Homo sapiens Inositol polyphosphate-5-phosphatase A (INPP5A)

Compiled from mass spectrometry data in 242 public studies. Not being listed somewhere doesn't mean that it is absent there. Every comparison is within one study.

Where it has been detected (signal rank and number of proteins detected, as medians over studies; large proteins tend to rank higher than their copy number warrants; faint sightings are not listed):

- prefrontal cortex | #1100 of 8500 (1 study)
- cerebellar cortex | #500 of 1500 (1 study)
- cerebellum | #850 of 3700 (5 studies, 520 to 2300)
- occipital artery | #1000 of 4200 (1 study)
- Purkinje cells | #940 of 3400 (1 study)
- temporal artery | #1100 of 4200 (1 study)
- substantia nigra | #1300 of 5000 (2 studies, 750 to 1900)
- iPSC-derived cardioids | #1300 of 4600 (1 study)
- blood platelets | #1000 of 2600 (4 studies, 780 to 1300)
- mesangial cells | #1700 of 6800 (1 study)
- carotid atherosclerotic plaque | #1500 of 4400 (1 study)
- platelets | #1300 of 3500 (5 studies, 940 to 1800)
- white matter | #1900 of 6900 (1 study)
- temporal cortex | #1600 of 4800 (2 studies, 1400 to 1900)
- cerebral cortex | #1800 of 5500 (4 studies, 1600 to 3100)
- nasal mucosa | #1600 of 4000 (1 study)
- interventricular septum | #1900 of 5400 (1 study)
- iPSC-derived dopaminergic neurons | #2400 of 8800 (1 study)
- thoracic aorta | #2300 of 6800 (1 study)
- coronary artery smooth muscle cells | #1800 of 4000 (1 study)
- proximal tubular epithelial cells | #2300 of 6400 (1 study)
- left atrium | #2200 of 5300 (1 study)
- left ventricle | #2400 of 6200 (3 studies, 2300 to 3900)
- differentiated neurons | #1700 of 3200 (1 study)
- peripheral blood mononuclear cells | #2500 of 6500 (2 studies, 2100 to 2900)
- frontal cortex | #2000 of 4100 (3 studies, 1500 to 2700)
- premotor cortex | #1900 of 3700 (1 study)
- iPSC-derived cortical neurons | #2100 of 4600 (1 study)
- entorhinal cortex | #2200 of 4800 (1 study)
- telencephalic organoids | #2400 of 5900 (1 study)
- foreskin fibroblasts | #2700 of 7200 (1 study)
- heart left ventricle | #2600 of 6800 (2 studies, 2300 to 2900)
- iPSC-derived cardiomyocytes | #2500 of 6200 (5 studies, 800 to 6400)
- HFFF-TERT fibroblasts (Homo sapiens with Human betaherpesvirus 5) | #2500 of 6200 (1 study)
- iPSC-derived neural cells | #3000 of 8300 (1 study)
- brain | #2300 of 4900 (2 studies, 1200 to 3400)
- meninges | #1600 of 2400 (1 study)
- right atrium | #2400 of 5200 (2 studies, 2200 to 2700)
- myocardium | #2600 of 6000 (1 study)
- ARPE-19 cells | #3200 of 8300 (1 study)
- perirhinal cortex | #2500 of 4900 (1 study)
- cardiac fibroblasts | #2200 of 3900 (1 study)
- iPSC-derived neurons | #3200 of 8100 (3 studies, 2800 to 4200)
- fibroblasts (Homo sapiens with Human betaherpesvirus 5) | #3000 of 6900 (1 study)
- CA1 region of hippocampus | #2700 of 5300 (1 study)
- neutrophils | #2000 of 2900 (1 study)
- skin fibroblasts | #2500 of 4600 (2 studies, 2100 to 3000)
- induced neurons | #3300 of 7600 (3 studies, 1900 to 4200)
- femoral artery | #2300 of 3600 (1 study)
- heart | #2600 of 4300 (2 studies, 2000 to 3100)
- cardiac organoids | #3100 of 6600 (1 study)
- renal proximal tubular epithelial cells | #3100 of 6400 (1 study)
- renal proximal tubular epithelial cells (Homo sapiens with BK polyomavirus) | #3100 of 6400 (1 study)
- parietal cortex | #2400 of 3700 (1 study)
- choroid plexus organoids | #3200 of 6300 (1 study)
- subcutaneous adipose tissue | #2500 of 3900 (1 study)
- dermal fibroblasts | #3100 of 5900 (3 studies, 2500 to 5000)
- stem cell-derived cardiomyocyte aggregates | #2600 of 4000 (1 study)
- hippocampus | #3000 of 5300 (1 study)
- hippocampal graft (Homo sapiens with Mus musculus) | #3600 of 7600 (1 study)
- sperm | #3400 of 6800 (2 studies, 2400 to 4400)
- iPSC-derived neuronal cells | #3600 of 7600 (1 study)
- occipital cortex | #2600 of 3800 (1 study)
- fibroblasts | #3600 of 7300 (3 studies, 2500 to 4400)
- pancreatic islets | #2900 of 4700 (1 study)
- hepatic stellate cells | #3400 of 6400 (1 study)
- organotypic epidermis | #3500 of 6700 (1 study)
- TEX cells | #3500 of 6800 (1 study)
- fibroblasts (Homo sapiens with Murine respirovirus) | #3700 of 7300 (1 study)
- low-grade serous ovarian carcinoma cell lines | #3200 of 5500 (1 study)
- bile duct | #3000 of 4600 (1 study)
- HEK293 cells | #4200 of 8400 (4 studies, 3500 to 5100)
- midbrain organoids | #3600 of 6300 (1 study)
- MCF7 cells | #4200 of 8200 (4 studies, 4000 to 5300)
- Flp-In T-REx 293 cells | #4200 of 8300 (1 study)
- bone marrow mesenchymal stromal cells | #3300 of 4800 (2 studies, 2700 to 3800)
- hTERT RPE-1 cells | #4000 of 7100 (1 study)
- MDA-MB-231 cells | #3800 of 6400 (1 study)
- pancreatic tumor | #4200 of 7600 (1 study)
- testis | #3700 of 5700 (1 study)
- HFFF2 cells | #3900 of 6700 (1 study)
- kidney tubular epithelial cells | #4600 of 9200 (1 study)
- jejunal enterocytes | #3800 of 6200 (1 study)
- Hs 578T cells | #3700 of 5800 (1 study)
- LNCaP cells | #4200 of 7600 (2 studies, 2800 to 5600)
- iPSC-derived astrocytes | #4000 of 6800 (3 studies, 3400 to 4700)
- valve interstitial cells | #4300 of 7600 (1 study)
- germinal vesicle oocytes | #3800 of 6000 (1 study)
- iPSC-derived astrocytes (Homo sapiens with JC polyomavirus) | #4300 of 7600 (1 study)
- cerebral organoids | #4000 of 6500 (4 studies, 720 to 4900)
- PANC-1 cells | #4600 of 8400 (1 study)
- HT-1080 cells | #4600 of 8500 (2 studies, 3700 to 5500)
- embryonic stem cells | #4800 of 9000 (3 studies, 3200 to 6600)
- iPSC-derived midbrain dopaminergic neurons | #4100 of 6800 (2 studies, 4100 to 4200)
- lung adenocarcinoma cells | #4300 of 7100 (2 studies, 3500 to 5200)
- embryoid bodies | #4400 of 7200 (1 study)
- HepG2 cells | #4700 of 8200 (5 studies, 3700 to 5600)
- placenta barrier model | #4400 of 7000 (1 study)
- prostate cancer cells | #5100 of 9600 (1 study)
- U2OS cells | #4400 of 7100 (2 studies, 2400 to 6400)
- MCF7 and T47D cells | #4500 of 7400 (1 study)
- tumor | #4200 of 6200 (1 study)
- 1321N1 cells | #5500 of 11000 (1 study)
- OV231 cells | #4500 of 7200 (1 study)
- THP-1 cells | #4100 of 6000 (1 study)
- T-REx-293 cells | #5000 of 8900 (1 study)
- synovial fibroblasts | #4100 of 6000 (1 study)
- NCI-H1568 cells | #4500 of 7200 (1 study)
- kidney | #4300 of 6400 (1 study)
- A549 cells (Homo sapiens with Influenza A virus) | #5100 of 8800 (2 studies, 4700 to 5500)
- VCaP cells | #4600 of 7100 (1 study)
- Huh7 cells (Homo sapiens with SARS coronavirus) | #4400 of 6500 (1 study)
- MV4-11 cells | #5000 of 8400 (2 studies, 4800 to 5200)
- lung | #5000 of 8300 (2 studies, 3500 to 6500)
- liver | #4600 of 7000 (3 studies, 3100 to 5300)
- HAP1 cells | #4700 of 7200 (3 studies, 4200 to 6200)
- pancreatic cancer cells | #4700 of 7000 (2 studies, 3900 to 5400)
- medulloblastoma | #5000 of 8200 (1 study)
- OVCAR-8 cells | #4600 of 6600 (1 study)
- medulloblastoma tumor | #5100 of 8300 (1 study)
- Huh7 cells (Homo sapiens with MERS coronavirus) | #4700 of 6900 (1 study)
- LNCaP AI cells | #4700 of 6700 (1 study)
- metastatic pancreatic ductal adenocarcinoma tumor | #4800 of 7000 (1 study)
- RKO cells | #4800 of 7000 (1 study)
- HaCaT cells | #5400 of 9000 (2 studies, 5400 to 5500)
- SW620 cells | #5100 of 7900 (1 study)
- HUVEC | #5300 of 7900 (2 studies, 4000 to 6500)
- induced pluripotent stem cells | #5200 of 7800 (3 studies, 4700 to 5600)
- SW480 cells | #5300 of 7900 (1 study)
- Caco-2 cells (Homo sapiens with Severe acute respiratory syndrome coronavirus 2) | #5100 of 7400 (1 study)
- HEK293T cells | #5500 of 8500 (6 studies, 1700 to 7000)
- Huh7 cells | #5200 of 7600 (5 studies, 4300 to 6300)
- lentoid bodies | #5600 of 8700 (1 study)
- A549 cells | #5400 of 8000 (5 studies, 4400 to 5900)
- SK-MEL-147 cells | #5500 of 8000 (1 study)
- MDA-MB-468 cells | #6400 of 11000 (1 study)
- TT cells | #5600 of 8100 (1 study)
- SH-SY5Y cells | #6100 of 9400 (3 studies, 5200 to 6300)
- ovarian tumor | #5900 of 8900 (1 study)
- HEK293 Flp-In cells | #5800 of 8400 (1 study)
- trophectoderm-like cells | #6000 of 8600 (1 study)
- NCI-H929 cells | #5900 of 8500 (1 study)
- A375 cells | #6200 of 9000 (1 study)
- colorectal tumor | #6500 of 10000 (1 study)
- LS180 cells | #6900 of 11000 (1 study)
- HCT116 cells | #7300 of 11000 (1 study)

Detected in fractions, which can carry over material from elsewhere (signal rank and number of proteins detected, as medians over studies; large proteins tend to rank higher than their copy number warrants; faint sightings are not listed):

- white matter, extracellular vesicles | #500 of 3500 (1 study)
- brain white matter, myelin | #650 of 4600 (1 study)
- A549 cells, early endosomes (Homo sapiens with Influenza A virus) | #910 of 7400 (1 study)
- LAPC-4 cells, extracellular vesicles | #820 of 5600 (1 study)
- PANC-1 cells, extracellular vesicles | #600 of 2500 (1 study)
- A549 cells, late endosomes (Homo sapiens with Influenza A virus) | #1100 of 7200 (1 study)
- HEK293T cells, extracellular vesicles | #960 of 4200 (1 study)
- HEK293T cells, microsomes | #1200 of 5600 (1 study)
- cerebral cortex, synaptoneurosomes | #1300 of 5400 (1 study)
- NBL-S cells, plasma membrane | #1300 of 4800 (1 study)
- hippocampus, RIPA buffer extract | #1200 of 4200 (1 study)
- Huh7 cells, nucleus | #1300 of 4200 (1 study)
- metastatic melanoma tissue, extracellular vesicles | #1600 of 6000 (1 study)

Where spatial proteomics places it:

- plasma membrane | Flp-In 293 cells, MRC-5 cells, HFFF2 cells, fibroblasts, U2OS cells, HCC827 cells, NCI-H322 cells, U251 cells, HEK293 cells, SGBS preadipocytes, iNeurons, CFBE41o- cells

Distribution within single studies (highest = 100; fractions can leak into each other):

- biliary tract cancer cell lines 100, upper aerodigestive tract cancer cell lines 83, pleura cancer cell lines 73, soft tissue cancer cell lines 71, down to haematopoietic and lymphoid cancer cell lines 33
- SK-BR-3 cells 100, HCC1937 cells 77, MCF7 cells 71, LCC2 cells 66, down to BT-549 cells 39
- HCC38 cells 100, HCC1419 cells 72, CAL-51 cells 70, MCF7 cells 65, down to BT-20 cells 41
- SUM185PE cells 100, HCC1937 cells 96, HCC2157 cells 70, HCC1599 cells 70, down to BT-549 cells 47
- foreskin fibroblasts 100, embryoid bodies 39, induced pluripotent stem cells 34
- Kasumi-10 cells 100, TMD5 cells 62, SEM cells 60, TALL-104 cells 55, down to P30-OHKUBO cells 19
- fractions of trophectoderm stem cells: extracellular vesicles 100

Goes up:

- ITM2B knockdown vs control, in migrasomes purified from human 786-O renal carcinoma cells: 1.5x (n=3)
- cortical organoids (IDMA medium) vs undifferentiated iPSCs, in 10-week cortical organoids differentiated from human induced pluripotent stem cells vs human induced pluripotent stem cells (UCLiOO017-A-1 line): 4.1x (n=3)
- cortical organoids (BrainPhys medium) vs undifferentiated iPSCs, in 10-week cortical organoids differentiated from human induced pluripotent stem cells vs human induced pluripotent stem cells (UCLiOO017-A-1 line): 8.7x (n=3)
- 14 days of differentiation (PBS) vs undifferentiated, in human neural stem cells differentiated in culture for 14 days vs human neural stem cells in culture: 2.3x (n=3)
- 30 days of differentiation vs undifferentiated stem cells, in human neocortex-derived neuroepithelial stem cell cultures: 3.1x (n=3)
- 60 days of differentiation vs undifferentiated stem cells, in human neocortex-derived neuroepithelial stem cell cultures: 4.1x (n=3)
- 90 days of differentiation vs undifferentiated stem cells, in human neocortex-derived neuroepithelial stem cell cultures: 3.3x (n=3)
- 120 days of differentiation vs undifferentiated stem cells, in human neocortex-derived neuroepithelial stem cell cultures: 3x (n=2)
- BRG1 knockout after 8 months vs early time point, in human HCT116 colorectal cancer cells: 1.4x (n=2)
- NDUFB10 knockout vs wild type, in human HEK293T cells: 1.6x (n=3)
- Ngn2-induced neurons (18 days) vs hiPSCs, in human hiPSC-derived Ngn2-induced neurons vs human hiPSCs: 5.5x (n=2)
- day 2 vs day 0 of neuronal differentiation, in H9 human embryonic stem cells differentiating into induced neurons by NGN2 induction: 1.6x (n=2)
- day 4 vs day 0 of neuronal differentiation, in H9 human embryonic stem cells differentiating into induced neurons by NGN2 induction: 1.6x (n=2)
- day 6 vs day 0 of neuronal differentiation, in H9 human embryonic stem cells differentiating into induced neurons by NGN2 induction: 1.6x (n=2)
- day 8 vs day 0 of neuronal differentiation, in H9 human embryonic stem cells differentiating into induced neurons by NGN2 induction: 1.8x (n=2); this study has 3 more such comparisons
- day 7 of neuronal induction vs undifferentiated iPSCs, in human iPSC-derived cells carrying doxycycline-inducible NGN2, cultured feeder-free: 1.9x (n=3)
- day 14 of neuronal induction vs undifferentiated iPSCs, in human iPSC-derived cells carrying doxycycline-inducible NGN2, cultured feeder-free: 2.5x (n=3)
- day 3 of neuronal differentiation vs undifferentiated iPSCs, in human KOLF2.1J iPSCs differentiated into neurons in culture: 2.5x (n=5)
- day 7 of neuronal differentiation vs undifferentiated iPSCs, in human KOLF2.1J iPSCs differentiated into neurons in culture: 2.5x (n=5)
- day 10 of neuronal differentiation vs undifferentiated iPSCs, in human KOLF2.1J iPSCs differentiated into neurons in culture: 1.6x (n=5)
- day 14 of neuronal differentiation vs undifferentiated iPSCs, in human KOLF2.1J iPSCs differentiated into neurons in culture: 2.5x (n=5); this study has 2 more such comparisons
- day 7 of differentiation vs day 0 iPSCs, in human Ff-I01 iPSCs differentiated into hepatocyte-like cells in 2D culture: 1.3x (n=3)
- day 11 of differentiation vs day 0 iPSCs, in human Ff-I01 iPSCs differentiated into hepatocyte-like cells in 2D culture: 1.3x (n=3)
- day 13 of differentiation vs day 0 iPSCs, in human Ff-I01 iPSCs differentiated into hepatocyte-like cells in 2D culture: 2.4x (n=3)
- day 17 of differentiation vs day 0 iPSCs, in human Ff-I01 iPSCs differentiated into hepatocyte-like cells in 2D culture: 2.7x (n=2)
- day 21 of differentiation vs day 0 iPSCs, in human Ff-I01 iPSCs differentiated into hepatocyte-like cells in 2D culture: 1.8x (n=3)
- chronic BRAF-inhibitor resistant vs parental, both DMSO-treated, in human K029A melanoma cells: 1.4x (n=3)
- LNCaP prostate cancer cells vs benign RWPE-1 cells, both in MEM, in human LNCaP prostate cancer cells vs human RWPE-1 benign prostate epithelial cells: 3.2x (n=3)
- tamoxifen-resistant (TAMR) vs parental, both serum-starved and unstimulated, in human MCF7 breast cancer cells: 1.8x (n=3)
- long-term estrogen-deprived (LTED) cells in their own estrogen-free medium vs parental cells in normal medium, in human MCF7 breast cancer cells: 1.8x (n=3)
- tamoxifen-resistant (TAMR) cells with 4-hydroxytamoxifen vs parental cells in normal medium, in human MCF7 breast cancer cells: 1.6x (n=3)
- long-term estrogen deprivation vs parental regular medium, in human MCF7 breast cancer cells: 1.7x (n=3)
- palbociclib (7 days) vs DMSO, in serum-containing medium, in human MDA-MB-231 breast cancer cells: 1.6x (n=2)
- palbociclib (7 days) vs DMSO, serum-free medium for the last 24 h, in human MDA-MB-231 breast cancer cells: 1.6x (n=3)
- day 8 vs day 0 of neuronal induction, 2D culture, in human ReNcell neural stem cells differentiated into neurons: 1.6x (n=2)
- day 8 vs day 0 of neuronal induction, 3D culture, in human ReNcell neural stem cells differentiated into neurons: 1.6x (n=2)
- day 18 vs day 0 of neuronal induction, 3D culture, in human ReNcell neural stem cells differentiated into neurons: 1.5x (n=2)
- differentiation for 10 days vs undifferentiated, wild type, in human SH-SY5Y neuroblastoma cells: 1.5x (n=3)

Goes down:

- vemurafenib (24 h) vs untreated, in human A375 melanoma cells: quantified only in untreated (n=3)
- adrenocortical tumour vs normal adrenal tissue, in adrenal gland tissue from children: 1.6x (n=32)
- 7 days storage vs immediate processing, citrate tube, in large extracellular vesicles isolated from blood plasma of healthy adults: 4.8x (n=3)
- triple-negative breast tumor vs matched adjacent non-tumor tissue, in surgically resected breast tissue from patients with triple-negative breast cancer: 2.4x (n=9)
- HSV-1 infection 48 h vs 0 h, in human gingival fibroblasts cultured in vitro: 1.9x (n=3)
- HSV-1 infection 72 h vs 0 h, in human gingival fibroblasts cultured in vitro: 1.6x (n=3)
- HCMV infection (48 h) vs mock, in ZAP knockout cells, in human HFF-1 foreskin fibroblasts: 1.7x (n=4)
- iPSC 201B7 vs parental dermal fibroblasts, in human induced pluripotent stem cells 201B7 vs human dermal fibroblasts HDF1388 in culture: 2.8x (n=3)
- TNFα and IL-1β stimulation (14 days) vs unstimulated, in small extracellular vesicles from the supernatant of human iPSC-derived astrocytes: 1.6x (n=5)
- day 60 vs day 5 of maturation, wild type, in human iPSC-derived cardiomyocytes: 2x (n=3)
- day 60 vs day 5 of maturation, cTnC D65A mutant, in human iPSC-derived cardiomyocytes: 1.6x (n=3)
- lung tumor vs normal tumor-adjacent tissue, in lung tissue of non-small cell lung cancer patients: 2.3x (n=25)

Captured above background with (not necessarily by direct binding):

- anti-PD-L1 proximity biotinylation pull-down vs IgG1 isotype control, in streptavidin pull-downs of surface proximity-biotinylated proteins from human BLM melanoma cells: 10x (n=3)
- with hydroxylamine vs without hydroxylamine, in acyl-biotin exchange pull-downs from human HEK293T cells: quantified only in with hydroxylamine (n=2)

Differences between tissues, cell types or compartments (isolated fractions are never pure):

- density fraction 4 (endo-lysosomal-enriched EVs) vs fraction 1 (plasma membrane-enriched EVs), in extracellular vesicles isolated by density gradient from postmortem brain tissue of individuals with Alzheimer's disease: 2.9x lower (n=8)
- density fraction 7 (mitochondria-enriched EVs) vs fraction 4 (endo-lysosomal-enriched EVs), in extracellular vesicles isolated by density gradient from postmortem brain tissue of individuals with Alzheimer's disease: 1.9x lower (n=8)
- density fraction 8 vs fraction 1, in extracellular vesicles isolated by density gradient from postmortem brain tissue of individuals with Alzheimer's disease: 5.1x lower (n=5)
- isolated cerebral vessels vs bulk cortical tissue, in cortical brain tissue of healthy adult humans: 2.4x higher (n=4)
- fibroblasts vs iPSCs, in Homo sapiens: 2.9x higher (n=3)
- foreskin fibroblasts vs H9 embryonic stem cells, in Homo sapiens: 1.6x higher (n=3)
- foreskin fibroblasts vs HS980 embryonic stem cells, in Homo sapiens: 1.5x higher (n=3)
- nuclear vs cytoplasmic fraction, mock-infected, in Homo sapiens foreskin fibroblasts: 5.2x higher (n=3)
- microsomes vs cell lysate, in human HEK293T cells expressing cleavable epitope-tagged SEC61b: 1.6x higher (n=3)
- hepatic stellate cells vs hepatocytes, in Homo sapiens: 9.2x higher (n=3)
- 100,000 g pellet vs 10,000 g pellet, in extracellular vesicles from conditioned medium of human Jurkat cells: 2.1x higher (n=3)
- MoVes vs small EVs, in extracellular vesicles from human MDA-MB-231 breast cancer cells: 1.5x higher (n=3)
- extracellular vesicles vs whole cell lysate, in Homo sapiens trophectoderm stem cells: quantified only in EVs (n=6)

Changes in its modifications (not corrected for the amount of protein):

- K284 ubiquitylation (GlyGly on lysine) (Q14642): atrial fibrillation vs sinus rhythm, in left atrial appendage tissue of patients undergoing cardiac valve surgery: 2.2x higher (n=3)
- K82 ubiquitylation (GlyGly on lysine) (Q14642): atrial fibrillation vs sinus rhythm, in left atrial appendage tissue of patients undergoing cardiac valve surgery: 1.9x higher (n=3)